== Phosphorylation sites in human U937 cells: TNF-induced necroptosis versus apoptosis at 3 h ==

Human U937 monocytic cells (mock-edited control clones) were treated for three hours with TNF plus the Smac mimetic birinapant, which removes cIAP proteins and drives apoptosis. The comparison group additionally received the pan-caspase inhibitor IDN-6556 (emricasan), which blocks apoptosis and diverts cells into RIPK3-dependent necroptosis. Phosphopeptides were enriched on titanium dioxide and quantified by label-free mass spectrometry.

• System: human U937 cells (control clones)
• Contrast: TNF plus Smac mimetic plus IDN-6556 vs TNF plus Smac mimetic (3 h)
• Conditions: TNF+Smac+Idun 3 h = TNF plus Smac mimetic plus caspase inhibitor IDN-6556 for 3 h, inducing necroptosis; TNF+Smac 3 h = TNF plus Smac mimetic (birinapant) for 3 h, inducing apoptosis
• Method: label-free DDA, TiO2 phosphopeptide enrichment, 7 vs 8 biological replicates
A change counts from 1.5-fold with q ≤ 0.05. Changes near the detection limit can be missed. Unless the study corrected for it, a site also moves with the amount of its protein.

Of 10601 phosphorylation sites tested, none was higher and 54 lower in “TNF+Smac+Idun 3 h” than in “TNF+Smac 3 h”.

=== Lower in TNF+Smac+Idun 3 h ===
RSL1D1 T358 [O76021]: 53-fold; KHSRP S274 [Q92945]: 23-fold; PA2G4 T386 [Q9UQ80]: 20-fold; DEK S4 [P35659]: 10-fold; EHMT2 S40 [Q96KQ7]: 9.9-fold; LMNA S636 [P02545]: 8-fold; KHSRP S125 [Q92945]: 7.6-fold; RNF2 S143 [Q99496]: 7-fold; SMARCA5 S3 [O60264]: 6.8-fold; TMPO S354 [P42166]: 6.7-fold; HP1BP3 S6 [Q5SSJ5]: 6.6-fold; TRIM28 S681 [Q13263]: 6.4-fold; H1-10 S2 [Q92522]: 6.3-fold; HNRNPU S59 [Q00839]: 6.2-fold; HDGF S239 [P51858]: 5.9-fold; RBBP7 T10 [Q16576]: 5.6-fold; XAB2 S851 [Q9HCS7]: 5.5-fold.
NPM3 S13 [O75607]: 5.2-fold; DPF2 S118 [Q92785]: 5.1-fold; METTL16 S419 [Q86W50]: 4.9-fold; PPP6R3 S825 [Q5H9R7]: 4.4-fold; POP1 S371 [Q99575]: 4.4-fold; EIF5B S186 [O60841]: 4.3-fold; H1-3 S2 [P16402]: 4.3-fold; RPL8 S14 [P62917]: 4.2-fold; MKI67 S1098 [P46013]: 4.2-fold; SRSF2 S2 [Q01130]: 4-fold; HUWE1 S2266 [Q7Z6Z7]: 3.9-fold; SIN3A S1161 [Q96ST3]: 3.8-fold; OSTF1 S202 [Q92882]: 3.5-fold; MKI67 S538 [P46013]: 3.5-fold; RCSD1 S333 [Q6JBY9]: 3.3-fold; MECP2 S149 [P51608]: 3.2-fold; UTP14A S453 [Q9BVJ6]: 3-fold.
OARD1 S4 [Q9Y530]: 3-fold; ZC3HC1 S329 [Q86WB0]: 2.9-fold; RFC1 S190 [P35251]: 2.6-fold; PAFAH1B2 S2 [P68402]: 2.6-fold; RPAP3 S481 [Q9H6T3]: 2.5-fold; ENSA S2 [O43768]: 2.4-fold; PRAM1 S25 [Q96QH2]: 2.4-fold; NCL S619 [P19338]: 2.2-fold; PBX2 S105 [P40425]: 2.2-fold; AGTRAP S127 [Q6RW13]: 2.1-fold; LEO1 S279 [Q8WVC0]: 2-fold.

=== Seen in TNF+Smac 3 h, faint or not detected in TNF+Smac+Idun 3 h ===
HMGA1 S2 [P17096]: 7/8 replicates; HMGN4 S80 [O00479]: 7/8 replicates; MKI67 T2692 [P46013]: 7/8 replicates; HDGF T184 [P51858]: 7/8 replicates; COPS7A S232 [Q9UBW8]: 7/8 replicates; PNISR S465 [Q8TF01]: 8/8 replicates; MFAP1 S432 [P55081]: 8/8 replicates; CHAMP1 S462 [Q96JM3]: 8/8 replicates; GTF2I S231 [P78347]: 7/8 replicates.

Every site that passes the test is lower when caspases are inhibited, so these are phosphorylations tied to caspase activity in apoptosis. They cluster on nucleolar, chromatin and RNA-processing proteins: RSL1D1, PA2G4, DEK, EHMT2, lamin A/C, TRIM28, linker histones H1.10 and H1.3, HNRNPU and SRSF2. This matches the study's finding that phosphorylation of splicing and mRNA-processing proteins rises during caspase-driven death.